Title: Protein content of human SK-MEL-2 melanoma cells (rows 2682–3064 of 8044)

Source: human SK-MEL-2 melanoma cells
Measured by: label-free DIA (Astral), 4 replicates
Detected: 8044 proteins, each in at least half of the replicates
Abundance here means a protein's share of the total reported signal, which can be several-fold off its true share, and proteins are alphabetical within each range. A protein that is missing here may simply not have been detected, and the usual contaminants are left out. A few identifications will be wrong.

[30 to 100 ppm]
AAAS
AASS
ABHD11
ACAA1
ACOX1
ADD1
ADD3
AFG2A
AGPAT5
AKAP17A
ALAD
ALDH4A1
ANKFY1
ANKMY2
ANKRD28
ANKRD52
APPL1
ARHGAP5
ARID2
ARIH1
ARIH2
ARK2N
ARL8A
ARMC8
ASPH
ATP2C1
ATP6V0A1
ATRX
BAG3
BAZ2A
BCAP29
BCAR1
BMX
BPNT2
BRD4
C2orf49
CAMK2D
CAMK4
CARD16
CAVIN1
CCDC22
CCDC93
CCDC9B
CD276
CD58
CDC27
CDC40
CDK11B
CDK2AP1/CDK2AP2
CHAMP1
CHCHD4
CHMP7
CISD1
CIT
CLASP1
CLCC1
CLIP2
CLN6
COIL
COPS7A
COX15
COX7C
CRLF3
CTSZ
CYB5R1
DAGLB
DCAF13
DCTN4
DCTN5
DCTN6
DCUN1D5
DDAH1
DDX41
DDX50
DDX51
DDX52
DERL1
DGUOK
DHRS4L1/DHRS4
DHRS7B
DHX29
DMAC2
DNAJB12
DNASE2
DNTTIP2
DOCK7
DPH5
DPM3
DUSP12
EDC3
EED
EGLN1
EHBP1
EIF2B3
EIF2B4
EIF4E2
EIF4G3
ELP1
EMC10
EMC4
EMC8
ENY2
EP300
EPS15L1
ERBIN
ERC1
ERG28
ERGIC2
ERGIC3
ERI1
EXOC1
EXOC4
EXOC5
EXOC6B
EXOSC3
F11R
FAHD2A/FAHD2B
FBXO28
FKBP10
FN1
FNDC3B
FXR1
GABPA
GALM
GALNT2
GALNT7
GAS7
GATAD2A
GATB
GIGYF2
GM2A
GMPPA
GNAO1
GOLGA2
GOLGA3
GOLIM4
GPAA1
GPX4
GRIPAP1
GSDMD
GSPT2
GTF2A2
GTF2E2
GTF2H2/GTF2H2C
GTF3C1
GTF3C2
GTPBP10
H2BC12L
HAUS7
HDAC3
HDGFL3
HINT2
HMG20A
HMGA2
HMGCS1
HOOK1
HOOK3
HSP90AB2P
IFI35
INPP5K
IRF2BP2
JPT2
KAT7
KCTD15
KDM3B
KDSR
KIAA1143
KIF16B
KIF23
KRI1
LARS2
LMF2
LNPEP
LSS
LYSMD2
MACO1
MAD1L1
MAN2A1
MAP1S
MAP7D3
MDN1
METTL14
METTL3
MFN2
MID1
MINDY3
MLF2
MMGT1
MMP14
MMTAG2
MPC2
MPDU1
MPST
MRI1
MRM1
MRPL13
MRPL18
MRPL20
MRPL28
MRPL30
MRPL37
MRPL4
MRPS11
MRPS12
MRPS14
MRPS24
MRPS25
MRRF
MSI2
MTG1
MTHFS
MTOR
MYO5A
NAA25
NCAPG2
NCKIPSD
NDUFAF7
NELFA
NENF
NLN
NMI
NOM1
NPM3
NUDT12
NUDT3
NUP188
NUP210
NUP43
NUP54
OR5K1/OR5K2
ORC6
OSBPL9
OSTM1
PAPOLA
PARP14
PCBD1
PCID2
PCYT2
PDIA5
PDLIM1
PDS5B
PEF1
PELO
PFDN6
PFKFB3
PIGK
PIGS
PIP4K2C
PLCB3
PLK1
POGLUT1
POLE
POLR3C
PPIL4
PPM1F
PPOX
PPP1R11
PPP1R7
PPP2R5D
PPP3R1
PRC1
PRCC
PRIM2
PRKAR2B
PRKCI
PRPF38A
PRPSAP1
PTBP3
PYCR3
QRICH1
QTRT1
RAB12
RAB24
RAD18
RAD50
RAP2B
RBBP5
RBM15
RBM34
RBM6
RBX1
RCC1L
RCL1
RDH13
RFC1
RIF1
RIN1
RING1
RINT1
RNASEH2B
RNF113A
RPIA
RPP40
RPRD1A
RRAGB/RRAGA
RTF1
RUNX3
S100A1
SASH1
SDF2L1
SEC11C
SEC16A
SEC24A
SEL1L
SERPINB8
SH3PXD2B
SLC11A2
SLC25A17
SLC25A20
SLC25A32
SLC30A1
SLC30A9
SLC35F6
SLU7
SMARCD1
SMARCD2
SMC6
SMCHD1
SNAP29
SNTB2
SNX8
SPAG9
SPART
SPECC1
SRFBP1
SSX2
STX18
STXBP6
SUN1
SUPT6H
SYVN1
SZRD1
TCEAL3
TEX264
TFB1M
THOC1
TIMM17B
TIMMDC1
TJP1
TLR3
TMBIM6
TMED8
TMEM41A
TMT1B
TMX4
TNC
TNS3
TOE1
TOMM22
TONSL
TRAPPC2L
TRIQK
TRNT1
TTC4
UACA
UBE2B
UBE2R2
UBE3C
UBQLN2
UBXN7
UCHL1
URB2
URI1
USP22
USP24
UTP6
VKORC1L1
VPS33A
VPS33B
WASHC2C/WASHC2A
WASHC5
WDR6
WDR75
WDR91
WIPI1
YEATS2
YLPM1
YTHDF1
ZBTB11
ZFP91
ZGPAT
ZMAT2
ZPR1